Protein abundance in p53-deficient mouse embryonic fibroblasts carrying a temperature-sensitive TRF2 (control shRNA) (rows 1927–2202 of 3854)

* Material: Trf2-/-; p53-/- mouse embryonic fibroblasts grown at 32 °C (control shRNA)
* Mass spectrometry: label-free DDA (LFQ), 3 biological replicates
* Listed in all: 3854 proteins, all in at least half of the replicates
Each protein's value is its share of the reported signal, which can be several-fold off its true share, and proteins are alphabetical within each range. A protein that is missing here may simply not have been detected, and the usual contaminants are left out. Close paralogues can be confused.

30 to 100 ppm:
Aarsd1 (Alanyl-tRNA editing protein Aarsd1); Acadm (Medium-chain specific acyl-CoA dehydrogenase, mitochondrial); Acadsb (Short/branched chain specific acyl-CoA dehydrogenase, mitochondrial); Acbd5 (Acyl-CoA-binding domain-containing protein 5); Acot2 (Acyl-coenzyme A thioesterase 2, mitochondrial); Actr10 (Actin-related protein 10); Add1 (Alpha-adducin); Adpgk (ADP-dependent glucokinase).
Ak3 (GTP:AMP phosphotransferase AK3, mitochondrial); Akt1 (RAC-alpha serine/threonine-protein kinase); Alg5 (Dolichyl-phosphate beta-glucosyltransferase); Ankrd17 (Ankyrin repeat domain-containing protein 17); Anln (Anillin); Ap1s1 (AP-1 complex subunit sigma-1A); Apbb2 (Amyloid beta precursor protein binding family B member 2); Apeh (Acylamino-acid-releasing enzyme).
Apool (MICOS complex subunit Mic27); Arhgap10 (Rho GTPase-activating protein 10); Arih1 (E3 ubiquitin-protein ligase ARIH1); Arpin (Arpin); Asf1a (Histone chaperone ASF1A); Atp6ap1 (V-type proton ATPase subunit S1); Atp6ap2 (Renin receptor); Atp6v0a1 (V-type proton ATPase 116 kDa subunit a 1).
Bag2 (BAG family molecular chaperone regulator 2); Bcas2 (Pre-mRNA-splicing factor SPF27); Bcat2 (Branched-chain-amino-acid aminotransferase, mitochondrial); Blmh (Bleomycin hydrolase); Bola2 (BolA-like protein 2); Brd4 (Bromodomain-containing protein 4); Carm1 (Histone-arginine methyltransferase CARM1); Ccdc12 (Coiled-coil domain-containing protein 12).
Ccnb1 (G2/mitotic-specific cyclin-B1); Cd2ap (CD2-associated protein); Cdk2 (Cyclin-dependent kinase 2); Cdk6 (Cyclin-dependent kinase 6); Cfap20 (Cilia- and flagella-associated protein 20); Cfap36 (Cilia- and flagella-associated protein 36); Chmp2a (Charged multivesicular body protein 2a); Chmp3 (Charged multivesicular body protein 3).
Chmp6 (Charged multivesicular body protein 6); Cit (Citron Rho-interacting kinase); Cnot9 (CCR4-NOT transcription complex subunit 9); Coasy (Bifunctional coenzyme A synthase); Cobll1 (Cordon-bleu protein-like 1); Cog4 (Conserved oligomeric Golgi complex subunit 4); Col3a1 (Collagen alpha-1(III) chain); Colec12 (Collectin-12).
Coq6 (Ubiquinone biosynthesis monooxygenase COQ6, mitochondrial); Cotl1 (Coactosin-like protein); Cpne2 (Copine-2); Cpsf1 (Cleavage and polyadenylation specificity factor subunit 1); Cpsf7 (Cleavage and polyadenylation specificity factor subunit 7); Creld2 (Protein disulfide isomerase Creld2); Crlf3 (Cytokine receptor-like factor 3); Cryzl1 (Quinone oxidoreductase-like protein 1).
Cstf2 (Cleavage stimulation factor subunit 2); Cstf3 (Cleavage stimulation factor subunit 3); Cul4a (Cullin-4A); Cyp20a1 (Cytochrome P450 20A1); Czib (CXXC motif containing zinc binding protein); Dcun1d5 (DCN1-like protein 5); Ddi2 (Protein DDI1 homolog 2); Ddx10 (Probable ATP-dependent RNA helicase DDX10).
Ddx27 (Probable ATP-dependent RNA helicase DDX27); Ddx41 (Probable ATP-dependent RNA helicase DDX41); Ddx47 (Probable ATP-dependent RNA helicase DDX47); Ddx52 (Probable ATP-dependent RNA helicase DDX52); Dhrs1 (Dehydrogenase/reductase SDR family member 1); Dhrs4 (Dehydrogenase/reductase SDR family member 4); Diaph1 (Protein diaphanous homolog 1); Dlg1 (Disks large homolog 1).
Dnajc3 (DnaJ homolog subfamily C member 3); Dnajc9 (DnaJ homolog subfamily C member 9); Dpp9 (Dipeptidyl peptidase 9); Drap1 (Dr1-associated corepressor); Dtymk (Thymidylate kinase); Efhd2 (EF-hand domain-containing protein D2); Efl1 (Elongation factor-like GTPase 1); Ell (RNA polymerase II elongation factor ELL).
Eloa (Elongin-A); Emc10 (ER membrane protein complex subunit 10); Emc8 (ER membrane protein complex subunit 8); Emg1 (Ribosomal RNA small subunit methyltransferase NEP1); Etfdh (Electron transfer flavoprotein-ubiquinone oxidoreductase, mitochondrial); Exosc7 (Exosome complex exonuclease RRP42); Exosc9 (Exosome complex component RRP45); Fads1 (Acyl-CoA (8-3)-desaturase).
Faf1 (FAS-associated factor 1); Fah (Fumarylacetoacetase); Fam91a1 (Protein FAM91A1); Fkbp7 (Peptidyl-prolyl cis-trans isomerase FKBP7); Fkbp8 (Peptidyl-prolyl cis-trans isomerase FKBP8); Galm (Galactose mutarotase); Gba1 (Lysosomal acid glucosylceramidase); Gemin5 (Gem-associated protein 5).
Golga3 (Golgin subfamily A member 3); Golim4 (Golgi integral membrane protein 4); Golph3l (Golgi phosphoprotein 3-like); Gpn1 (GPN-loop GTPase 1); Grsf1 (G-rich sequence factor 1); Grwd1 (Glutamate-rich WD repeat-containing protein 1); Gtf2i (General transcription factor II-I); Gulp1 (PTB domain-containing engulfment adapter protein 1).
Hacd3 (Very-long-chain (3R)-3-hydroxyacyl-CoA dehydratase 3); Hmmr (Hyaluronan mediated motility receptor); Hmox1 (Heme oxygenase 1); Ikbip (Inhibitor of nuclear factor kappa-B kinase-interacting protein); Ipo11 (Importin-11); Jmjd6 (Bifunctional arginine demethylase and lysyl-hydroxylase JMJD6); Kif3b (Kinesin-like protein KIF3B); Klc1 (Kinesin light chain 1).
Kpna1 (Importin subunit alpha-5); Lamc1 (Laminin subunit gamma-1); Lamtor1 (Ragulator complex protein LAMTOR1); Las1l (Ribosomal biogenesis protein LAS1L); Lsm12 (Protein LSM12); Ltv1 (Protein LTV1 homolog); Macf1 (Microtubule-actin cross-linking factor 1, isoforms 1/2/3/4); Mcrip1 (Mapk-regulated corepressor-interacting protein 1).
Mfsd10 (Major facilitator superfamily domain-containing protein 10); Mki67 (Proliferation marker protein Ki-67); Mlec (Malectin); Mlf2 (Myeloid leukemia factor 2); Mms19 (MMS19 nucleotide excision repair protein homolog); Mocs3 (Adenylyltransferase and sulfurtransferase MOCS3); Mospd2 (Motile sperm domain-containing protein 2); Mphosph10 (U3 small nucleolar ribonucleoprotein protein MPP10).
Mrpl1 (Large ribosomal subunit protein uL1m); Mrpl3 (Large ribosomal subunit protein uL3m); Mrps10 (Small ribosomal subunit protein uS10m); Mrps25 (Small ribosomal subunit protein mS25); Mrps26 (Small ribosomal subunit protein mS26); Mrps34 (Small ribosomal subunit protein mS34); Mrps35 (Small ribosomal subunit protein mS35); Mrps5 (Small ribosomal subunit protein uS5m).
Mrps9 (Small ribosomal subunit protein uS9m); Msto1 (Protein misato homolog 1); Mtmr2 (Phosphatidylinositol-3,5-bisphosphate 3-phosphatase MTMR2); Mtx2 (Metaxin-2); Mvd (Diphosphomevalonate decarboxylase); Myadm (Myeloid-associated differentiation marker); Nab2 (NGFI-A-binding protein 2); Naxd (ATP-dependent (S)-NAD(P)H-hydrate dehydratase).
Ndrg1 (Protein NDRG1); Ndufa5 (NADH dehydrogenase [ubiquinone] 1 alpha subcomplex subunit 5); Ndufa6 (NADH dehydrogenase [ubiquinone] 1 alpha subcomplex subunit 6); Ndufa9 (NADH dehydrogenase [ubiquinone] 1 alpha subcomplex subunit 9, mitochondrial); Ndufaf2 (NADH dehydrogenase [ubiquinone] 1 alpha subcomplex assembly factor 2); Ndufs2 (NADH dehydrogenase [ubiquinone] iron-sulfur protein 2, mitochondrial); Ndufs4 (NADH dehydrogenase [ubiquinone] iron-sulfur protein 4, mitochondrial); Nek7 (Serine/threonine-protein kinase Nek7).
Nfu1 (NFU1 iron-sulfur cluster scaffold homolog, mitochondrial); Nipbl (Nipped-B-like protein); Nle1 (Notchless protein homolog 1); Nmd3 (60S ribosomal export protein NMD3); Nmral1 (NmrA-like family domain-containing protein 1); Noc4l (Nucleolar complex protein 4 homolog); Nol11 (Nucleolar protein 11); Nqo1 (NAD(P)H dehydrogenase [quinone] 1).
Nt5c3b (7-methylguanosine phosphate-specific 5'-nucleotidase); Ntmt1 (N-terminal Xaa-Pro-Lys N-methyltransferase 1); Nudt16l1 (Tudor-interacting repair regulator protein); Nup58 (Nucleoporin p58/p45); Nup62 (Nuclear pore glycoprotein p62); Nup88 (Nuclear pore complex protein Nup88); Nvl (Nuclear valosin-containing protein-like); Nxf1 (Nuclear RNA export factor 1).
Ociad1 (OCIA domain-containing protein 1); Ogt (UDP-N-acetylglucosamine--peptide N-acetylglucosaminyltransferase 110 kDa subunit); Opa1 (Dynamin-like GTPase OPA1, mitochondrial); P4ha2 (Prolyl 4-hydroxylase subunit alpha-2); Pdhx (Pyruvate dehydrogenase protein X component, mitochondrial); Pelp1 (Proline-, glutamic acid- and leucine-rich protein 1); Pepd (Xaa-Pro dipeptidase); Pip4k2c (Phosphatidylinositol 5-phosphate 4-kinase type-2 gamma).
Pip4p2 (Type 2 phosphatidylinositol 4,5-bisphosphate 4-phosphatase); Plcg1 (1-phosphatidylinositol 4,5-bisphosphate phosphodiesterase gamma-1); Plxnb2 (Plexin-B2); Polr1c (DNA-directed RNA polymerases I and III subunit RPAC1); Polr1d (DNA-directed RNA polymerases I and III subunit RPAC2); Ppfibp1 (Liprin-beta-1); Ppil4 (Peptidyl-prolyl cis-trans isomerase-like 4); Ppme1 (Protein phosphatase methylesterase 1).
Ppp1r2 (Protein phosphatase inhibitor 2); Ppp1r7 (Protein phosphatase 1 regulatory subunit 7); Ppp4r2 (Serine/threonine-protein phosphatase 4 regulatory subunit 2); Pqbp1 (Polyglutamine-binding protein 1); Prkar2a (cAMP-dependent protein kinase type II-alpha regulatory subunit); Prkra (Interferon-inducible double-stranded RNA-dependent protein kinase activator A); Prp4k (Serine/threonine-protein kinase PRP4 homolog); Prpf3 (U4/U6 small nuclear ribonucleoprotein Prp3).
Psmd10 (26S proteasome non-ATPase regulatory subunit 10); Psme4 (Proteasome activator complex subunit 4); Pspc1 (Paraspeckle component 1); Ptgs1 (Prostaglandin G/H synthase 1); Ptk7 (Inactive tyrosine-protein kinase 7); Ptpn23 (Tyrosine-protein phosphatase non-receptor type 23); Pus1 (Pseudouridylate synthase 1 homolog); Pus7 (Pseudouridylate synthase 7 homolog).
Q6PIU9 (Uncharacterized protein FLJ45252 homolog); Rad50 (DNA repair protein RAD50); Rela (Transcription factor p65); Reps1 (RalBP1-associated Eps domain-containing protein 1); Rex1bd (Required for excision 1-B domain-containing protein); Rpap3 (RNA polymerase II-associated protein 3); Rrm2 (Ribonucleoside-diphosphate reductase subunit M2); Rrp1b (Ribosomal RNA processing protein 1 homolog B).
RtcA (RNA 3'-terminal phosphate cyclase); Rtf1 (RNA polymerase-associated protein RTF1 homolog); S100a13 (Protein S100-A13); Sart3 (Spliceosome associated factor 3, U4/U6 recycling protein); Scamp1 (Secretory carrier-associated membrane protein 1); Scfd1 (Sec1 family domain-containing protein 1); Scyl2 (SCY1-like protein 2); Sdf2 (Stromal cell-derived factor 2).
Sdf2l1 (Stromal cell-derived factor 2-like protein 1); Sdf4 (45 kDa calcium-binding protein); Sephs1 (Selenide, water dikinase 1); Setd1a (Histone-lysine N-methyltransferase SETD1A); Sf3b5 (Splicing factor 3B subunit 5); Sfxn1 (Sideroflexin-1); Sfxn3 (Sideroflexin-3); Slc27a4 (Long-chain fatty acid transport protein 4).
Sltm (SAFB-like transcription modulator); Sorbs2 (Sorbin and SH3 domain-containing protein 2); Sqor (Sulfide:quinone oxidoreductase, mitochondrial); Srpra (Signal recognition particle receptor subunit alpha); Stag2 (Cohesin subunit SA-2); Stat6 (Signal transducer and transcription activator 6); Stk24 (Serine/threonine-protein kinase 24); Stx4 (Syntaxin-4).
Stx7 (Syntaxin-7); Sumf2 (Inactive C-alpha-formylglycine-generating enzyme 2); Suox (Sulfite oxidase, mitochondrial); Swap70 (Switch-associated protein 70); Syne2 (Nesprin-2); Thoc1 (THO complex subunit 1); Thumpd1 (THUMP domain-containing protein 1); Tkfc (Triokinase/FMN cyclase).
Tm9sf4 (Transmembrane 9 superfamily member 4); Tmco1 (Calcium load-activated calcium channel); Tmem214 (Transmembrane protein 214); Tmem263 (Transmembrane protein 263); Tmem9/Tmem9b (Proton-transporting V-type ATPase complex assembly regulator TMEM9); Tom1 (Target of Myb1 membrane trafficking protein); Tomm22 (Mitochondrial import receptor subunit TOM22 homolog); Tor1aip2 (Torsin-1A-interacting protein 2).
Trip13 (Pachytene checkpoint protein 2 homolog); Trmt6 (tRNA (adenine(58)-N(1))-methyltransferase non-catalytic subunit TRM6); Ttc1 (Tetratricopeptide repeat protein 1); Tubg1/Tubg2 (Tubulin gamma-1 chain); Txndc9 (Thioredoxin domain-containing protein 9); Ube3a (Ubiquitin-protein ligase E3A); Ubfd1 (Ubiquitin domain-containing protein UBFD1); Uqcrq (Cytochrome b-c1 complex subunit 8).
Utp14a (U3 small nucleolar RNA-associated protein 14 homolog A); Vac14 (Protein VAC14 homolog); Vamp3/Vamp2 (Vesicle-associated membrane protein 3); Vamp7 (Vesicle-associated membrane protein 7); Vmp1 (Vacuole membrane protein 1); Wasf2 (Actin-binding protein WASF2); Washc1 (WASH complex subunit 1); Washc4 (WASH complex subunit 4).
Washc5 (WASH complex subunit 5); Wasl (Actin nucleation-promoting factor WASL); Wdhd1 (WD repeat and HMG-box DNA-binding protein 1); Wdr6 (tRNA (34-2'-O)-methyltransferase regulator WDR6); Xpot (Exportin-T); Ythdc1 (YTH domain-containing protein 1); Ythdf1 (YTH domain-containing family protein 1); Zbtb8os (Protein archease).
Zc3h11a (Zinc finger CCCH domain-containing protein 11A); Zfr (Zinc finger RNA-binding protein); Znf593 (Zinc finger protein 593); Znf622 (Cytoplasmic 60S subunit biogenesis factor ZNF622).